## Neurospora crassa crp-10 (40S ribosomal protein S3)

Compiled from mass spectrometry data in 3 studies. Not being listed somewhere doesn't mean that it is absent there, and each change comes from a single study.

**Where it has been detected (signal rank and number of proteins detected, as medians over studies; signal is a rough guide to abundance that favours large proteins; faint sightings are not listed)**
* cultured cells [#40 of 3200 (2 studies, 39 to 42)]
* conidia [#44 of 3600 (1 study)]
* mycelium [#69 of 3600 (1 study)]